Title: Homo sapiens ALDH4A1 (Delta-1-pyrroline-5-carboxylate dehydrogenase, mitochondrial) (entries 1 to 234 of 937)

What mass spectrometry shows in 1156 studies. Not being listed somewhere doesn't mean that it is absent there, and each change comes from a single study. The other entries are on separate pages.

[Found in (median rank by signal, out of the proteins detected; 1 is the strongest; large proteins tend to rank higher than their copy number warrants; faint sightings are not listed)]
- kidney tubules — no. 10 of 5000 (1 study)
- kidney tubulointerstitium — no. 53 of 6800 (1 study)
- kidney — no. 34 of 2700 (10 studies, middle half 28 to 40)
- kidney cortex — no. 47 of 4600 (2 studies, 22 to 72)
- liver spheroids — no. 42 of 3700 (2 studies, 35 to 49)
- hepatocytes — no. 58 of 3500 (7 studies, 29 to 86)
- liver — no. 70 of 4700 (21 studies, middle half 57 to 110)
- primary hepatocytes — no. 78 of 4900 (3 studies, 63 to 150)
- C3A cells — no. 67 of 3400 (1 study)
- hepatocyte spheroids — no. 74 of 3200 (3 studies, 49 to 89)
- occipital artery — no. 88 of 4200 (1 study)
- tubulointerstitium — no. 66 of 1300 (1 study)
- middle temporal gyrus — no. 110 of 3200 (1 study)
- temporal artery — no. 120 of 4200 (1 study)
- sensorimotor cortex — no. 110 of 3200 (1 study)
- HepaRG cells — no. 98 of 2200 (3 studies, 74 to 150)
- HepAD38 cells — no. 160 of 4400 (1 study)
- HEL cells — no. 180 of 5500 (1 study)
- liver microtissues — no. 95 of 1300 (1 study)
- BT-474 cells — no. 210 of 5800 (4 studies, 110 to 490)
- Huh7 cells (Homo sapiens with MERS coronavirus) — no. 260 of 6900 (1 study)
- left atrium — no. 250 of 5300 (1 study)
- premotor cortex — no. 210 of 3700 (1 study)
- substantia nigra — no. 210 of 3200 (4 studies, 120 to 440)
- astrocytes (Homo sapiens with Human immunodeficiency virus 1 with Severe acute respiratory syndrome coronavirus 2) — no. 290 of 5600 (1 study)
- right atrium — no. 300 of 5200 (2 studies, 210 to 380)
- Hep3B2.1-7 cells — no. 330 of 6600 (1 study)
- dorsolateral prefrontal cortex — no. 220 of 2800 (1 study)
- medulla oblongata — no. 230 of 2900 (1 study)
- astrocytes (Homo sapiens with Severe acute respiratory syndrome coronavirus 2) — no. 330 of 5600 (1 study)
- interventricular septum — no. 340 of 5400 (1 study)
- HepG2 cells — no. 360 of 6000 (20 studies, middle half 190 to 520)
- retinal pigment epithelium — no. 390 of 7100 (1 study)
- glioblastoma tumor — no. 260 of 3100 (1 study)
- entorhinal cortex — no. 330 of 4800 (1 study)
- perirhinal cortex — no. 330 of 4900 (1 study)
- heart left ventricle — no. 270 of 3100 (5 studies, 69 to 470)
- Huh7 cells (Homo sapiens with SARS coronavirus) — no. 390 of 6500 (1 study)
- brain — no. 330 of 4700 (5 studies, 230 to 940)
- CA1 region of hippocampus — no. 350 of 5300 (1 study)
- hippocampus — no. 330 of 4100 (4 studies, 290 to 640)
- skin-derived mast cells — no. 330 of 4100 (1 study)
- frontal cortex — no. 310 of 3500 (6 studies, 170 to 610)
- differentiated neurons — no. 310 of 3200 (1 study)
- metastatic pancreatic ductal adenocarcinoma tumor — no. 460 of 7000 (1 study)
- SW1463 cells — no. 520 of 8600 (1 study)
- N/TERT-1 keratinocytes — no. 470 of 6900 (1 study)
- left ventricle — no. 400 of 5000 (5 studies, 190 to 650)
- cerebral cortex — no. 420 of 5500 (5 studies, 250 to 660)
- cardiac microtissue — no. 330 of 3300 (1 study)
- subcutaneous adipose tissue — no. 340 of 3100 (4 studies, 210 to 380)
- MCF7 and T47D cells — no. 530 of 7400 (1 study)
- brain capillary — no. 120 of 390 (1 study)
- liver metastasis — no. 520 of 7000 (1 study)
- Huh7 cells (Homo sapiens with Severe acute respiratory syndrome coronavirus 2) — no. 550 of 7600 (1 study)
- high-grade glioma — no. 390 of 3500 (2 studies)
- mammary xenograft tumor (Homo sapiens with Mus musculus) — no. 600 of 8100 (1 study)
- visceral adipose tissue — no. 320 of 2300 (3 studies, 250 to 440)
- placental villi — no. 380 of 3200 (1 study)
- left atrial appendage — no. 320 of 2200 (1 study)
- occipital cortex — no. 420 of 3800 (1 study)
- cardiac organoids — no. 500 of 5200 (2 studies, 350 to 650)
- UPMM2 cells — no. 380 of 3000 (1 study)
- differentiated neural progenitor cells — no. 540 of 5900 (1 study)
- KM12L4a cells — no. 520 of 5600 (1 study)
- glomeruli — no. 280 of 1600 (3 studies, 170 to 920)
- heart — no. 370 of 2800 (5 studies, 280 to 450)
- soleus muscle — no. 490 of 4700 (2 studies, 320 to 660)
- brown adipocytes — no. 400 of 3100 (1 study)
- nasal mucosa — no. 460 of 4000 (1 study)
- stem cell-derived cardiomyocyte aggregates — no. 460 of 4000 (1 study)
- craniopharyngioma — no. 440 of 3600 (1 study)
- myocardium — no. 390 of 2800 (1 study)
- prostate tumor orthograft (Homo sapiens with Mus musculus) — no. 400 of 3000 (1 study)
- glomerulus — no. 320 of 1800 (5 studies, 94 to 740)
- ReN-derived astrocytes — no. 360 of 2300 (1 study)
- SET-2 cells — no. 590 of 5900 (1 study)
- motor cortex — no. 420 of 3000 (1 study)
- adipocytes — no. 470 of 3700 (2 studies, 400 to 540)
- iris — no. 400 of 2800 (1 study)
- glioblastoma — no. 510 of 4300 (6 studies, 220 to 2500)
- left ventricle myocardium — no. 410 of 2700 (3 studies, 310 to 430)
- skeletal muscle — no. 370 of 2100 (17 studies, middle half 300 to 460)
- GP2d cells — no. 630 of 6200 (1 study)
- adipose tissue mast cells — no. 440 of 3000 (1 study)
- 2-cell embryo — no. 630 of 6100 (1 study)
- parietal cortex — no. 490 of 3700 (1 study)
- osteoblasts — no. 680 of 7100 (1 study)
- dentate gyrus — no. 570 of 4900 (1 study)
- SK-MEL-2 cells — no. 670 of 6600 (1 study)
- olfactory bulb — no. 460 of 3000 (2 studies, 300 to 610)
- chorionic villi — no. 280 of 1100 (2 studies, 100 to 460)
- urinary bladder — no. 460 of 3100 (2 studies, 300 to 620)
- white matter — no. 420 of 2600 (5 studies, 240 to 740)
- right atrial appendage — no. 530 of 3900 (1 study)
- endometrium — no. 530 of 4000 (1 study)
- proximal tubular epithelial cells — no. 680 of 6400 (1 study)
- skeletal muscle fibers — no. 410 of 2300 (6 studies, 300 to 900)
- VL-17A cells — no. 670 of 6100 (1 study)
- medulloblastoma tumor — no. 780 of 8300 (1 study)
- iPSC-derived astrocytes (Homo sapiens with JC polyomavirus) — no. 750 of 7600 (1 study)
- germinal vesicle oocytes — no. 670 of 6000 (1 study)
- cerebral arteries — no. 180 of 430 (1 study)
- brain parenchyma — no. 210 of 570 (1 study)
- nasal epithelium ALI culture (Homo sapiens with Severe acute respiratory syndrome coronavirus 2) — no. 570 of 4300 (1 study)
- prostate — no. 440 of 2500 (3 studies, 300 to 560)
- UPMM3 cells — no. 500 of 3200 (1 study)
- anus — no. 440 of 2600 (1 study)
- skin mast cells — no. 480 of 2900 (1 study)
- amygdala — no. 370 of 1700 (1 study)
- breast — no. 590 of 4200 (4 studies, 420 to 1400)
- pheochromocytoma cells — no. 550 of 3600 (1 study)
- temporal lobe — no. 560 of 3800 (1 study)
- NALM-6 cells — no. 830 of 8100 (1 study)
- temporal cortex — no. 640 of 4800 (2 studies, 530 to 750)
- nasal epithelium ALI culture — no. 610 of 4300 (1 study)
- thoracic aorta — no. 780 of 6800 (1 study)
- embryoid bodies — no. 800 of 7200 (1 study)
- placental villi (Homo sapiens with Zika virus) — no. 540 of 3200 (1 study)
- urothelial cells — no. 830 of 7500 (1 study)
- iPSC-derived cardiomyocytes — no. 660 of 4600 (8 studies, middle half 500 to 1200)
- hepatic stellate cells — no. 790 of 6400 (1 study)
- muscle-tendon tissue — no. 550 of 3000 (1 study)
- testis — no. 760 of 5700 (1 study)
- urothelial cells (Homo sapiens with BK polyomavirus) — no. 880 of 7500 (1 study)
- iPSC-derived retinal pigment epithelium — no. 880 of 7600 (1 study)
- bone marrow stromal stem cells — no. 630 of 3700 (1 study)
- right ventricle myocardium — no. 530 of 2600 (1 study)
- adrenal gland — no. 820 of 6300 (3 studies, 670 to 1300)
- iPSC-derived neural cells — no. 950 of 8300 (1 study)
- prefrontal cortex — no. 430 of 1600 (3 studies, 160 to 500)
- brainstem — no. 680 of 4000 (1 study)
- MFM223 and MDA-MB-231 cells — no. 900 of 6900 (1 study)
- oocytes — no. 480 of 1900 (1 study)
- AML blasts — no. 870 of 5800 (2 studies, 560 to 1200)
- LNCaP AI cells — no. 950 of 6700 (1 study)
- kidney tubular epithelial cells — no. 1100 of 9200 (1 study)
- Huh-7 Lunet cells — no. 610 of 2700 (1 study)
- iPSC-derived cardiac cells — no. 980 of 6800 (1 study)
- KYSE-270 cells — no. 1100 of 8300 (1 study)
- valve interstitial cells — no. 1000 of 7600 (1 study)
- induced neurons — no. 920 of 5900 (5 studies, 560 to 1000)
- limbal epithelial stem cells — no. 780 of 4100 (1 study)
- Purkinje cells — no. 710 of 3400 (1 study)
- blastocyst — no. 930 of 5800 (1 study)
- placenta — no. 490 of 1600 (3 studies, 360 to 550)
- trigeminal ganglion — no. 590 of 2300 (1 study)
- spleen — no. 700 of 3200 (1 study)
- iPSC-derived neuronal cells — no. 1100 of 7600 (1 study)
- epidermis of skin equivalent — no. 750 of 3700 (1 study)
- cervical squamous cell carcinoma cells — no. 990 of 6300 (1 study)
- Flp-In T-REx 293 cells — no. 1200 of 8300 (1 study)
- LS180 cells — no. 1300 of 11000 (1 study)
- trophoblast stem cells — no. 930 of 5200 (2 studies, 790 to 1100)
- osteosarcoma cells — no. 1100 of 7100 (1 study)
- iPSC-derived neurons — no. 1100 of 6800 (6 studies, 790 to 1500)
- mammary epithelial and breast cancer cell lines — no. 850 of 4300 (1 study)
- LGG275 astrocytoma cells — no. 940 of 5300 (1 study)
- cerebellum — no. 790 of 3700 (5 studies, 630 to 1100)
- vertebra — no. 980 of 5700 (1 study)
- VCaP cells — no. 1000 of 6300 (2 studies, 860 to 1200)
- enteroids — no. 1000 of 6300 (1 study)
- intestinal epithelial cell monolayers — no. 980 of 5500 (1 study)
- type 1 skeletal muscle fibers — no. 570 of 1900 (1 study)
- HBLAK cells — no. 650 of 2400 (1 study)
- T47D cells — no. 870 of 4300 (8 studies, middle half 620 to 990)
- epidermis — no. 660 of 2400 (2 studies, 600 to 720)
- epidermal keratinocytes — no. 720 of 2900 (3 studies, 590 to 730)
- metastatic tumor — no. 610 of 2100 (1 study)
- breast tumor — no. 890 of 4400 (6 studies, 250 to 2000)
- NCI-H2030 cells — no. 1000 of 5600 (2 studies, 750 to 1300)
- esophagus — no. 720 of 2800 (6 studies, 470 to 1900)
- SK-BR-3 cells — no. 1000 of 5600 (3 studies, 960 to 1400)
- BT-20 cells — no. 1100 of 6000 (2 studies, 870 to 1300)
- WM239A cells — no. 1200 of 7200 (1 study)
- HFFF2 cells — no. 1100 of 6700 (1 study)
- ARPE-19 cells — no. 1100 of 6600 (2 studies, 940 to 1300)
- patient-derived tumoroids — no. 1100 of 6600 (1 study)
- acute myeloid leukemia cells — no. 920 of 4300 (1 study)
- UT-7 cells — no. 1100 of 5900 (1 study)
- hippocampal graft (Homo sapiens with Mus musculus) — no. 1200 of 7600 (1 study)
- cerebellar cortex — no. 550 of 1500 (1 study)
- medulloblastoma — no. 1300 of 7700 (2 studies, 750 to 1800)
- bronchial epithelial cells — no. 870 of 3700 (3 studies, 600 to 1100)
- stem cell-derived cerebral organoids — no. 1100 of 5600 (1 study)
- embryonic stem cells — no. 1200 of 7100 (6 studies, 680 to 2300)
- tumor — no. 1100 of 6200 (1 study)
- peripheral blood AML blasts — no. 1100 of 5500 (1 study)
- skin organoid epidermis — no. 1200 of 7100 (1 study)
- CD34+ hematopoietic stem/progenitor cells — no. 1200 of 7000 (1 study)
- mesangial cells — no. 1200 of 6800 (1 study)
- LNCaP cells — no. 1200 of 6000 (7 studies, 450 to 2400)
- iPSC-derived dopaminergic neurons — no. 1400 of 8800 (1 study)
- skin tumor — no. 1200 of 6500 (1 study)
- induced hepatocytes — no. 1200 of 5900 (1 study)
- prostate cancer cells — no. 1100 of 5500 (2 studies, 480 to 1800)
- type 2 skeletal muscle fibers — no. 680 of 1900 (1 study)
- monocytes — no. 840 of 2900 (4 studies, 780 to 2000)
- pelvis — no. 1100 of 5400 (1 study)
- TEX cells — no. 1300 of 6800 (1 study)
- LX-2 cells — no. 1300 of 7300 (2 studies, 1300 to 1400)
- keratinocytes — no. 1000 of 4100 (6 studies, 490 to 2700)
- retina — no. 1000 of 4100 (2 studies, 780 to 1200)
- renal proximal tubular epithelial cells — no. 1400 of 7500 (1 study)
- bronchial epithelial cells (Homo sapiens with Severe acute respiratory syndrome-related coronavirus) — no. 1200 of 5400 (1 study)
- organotypic epidermis — no. 1300 of 6700 (1 study)
- skull bone marrow — no. 1100 of 4300 (1 study)
- Tig120 fibroblasts — no. 950 of 3500 (1 study)
- gastric cancer cell lines — no. 1400 of 7500 (1 study)
- HFFF-TERT fibroblasts (Homo sapiens with Human betaherpesvirus 5) — no. 1400 of 7000 (2 studies, 1200 to 1500)
- bronchial epithelial cells (Homo sapiens with Severe acute respiratory syndrome coronavirus 2) — no. 1200 of 5400 (1 study)
- UPMD2 cells — no. 920 of 3200 (1 study)
- CD34+ bone marrow cells — no. 1000 of 4100 (1 study)
- OKF6/TERT1 cells — no. 1100 of 4100 (1 study)
- 293T cells (Homo sapiens with Severe acute respiratory syndrome coronavirus 2) — no. 1400 of 7600 (1 study)
- choroid plexus organoids — no. 1300 of 6300 (1 study)
- MIA PaCa-2 cells — no. 1200 of 5600 (10 studies, middle half 1100 to 1600)
- OCI-AML2 cells — no. 1200 of 5200 (2 studies, 1100 to 1300)
- mobilized peripheral blood CD34+ cells — no. 1500 of 8300 (1 study)
- honeycomb cyst airway — no. 990 of 3500 (1 study)
- GSC456 glioblastoma stem cells — no. 1400 of 7000 (1 study)
- 293T cells — no. 1500 of 7600 (1 study)
- synovial membrane — no. 1400 of 7000 (1 study)
- skin — no. 980 of 3400 (9 studies, middle half 800 to 1200)
- renal proximal tubular epithelial cells (Homo sapiens with BK polyomavirus) — no. 1500 of 7500 (1 study)
- HT-29 cells — no. 1400 of 7100 (6 studies, 750 to 2700)
- KURAMOCHI cells — no. 1200 of 5100 (1 study)
- epithelium overlying fibroblastic foci — no. 850 of 2500 (1 study)
- iPS cells — no. 1100 of 3800 (4 studies, 840 to 2000)
- blood neutrophils — no. 1100 of 3800 (9 studies, middle half 970 to 1300)
- TT cells — no. 1500 of 8100 (1 study)
- bone marrow mesenchymal stem cells — no. 1300 of 5500 (2 studies, 860 to 1700)
- HFFF2 cells (Homo sapiens with Human betaherpesvirus 5) — no. 1400 of 6800 (1 study)
- bone marrow mesenchymal stromal cells — no. 1200 of 4800 (2 studies, 990 to 1400)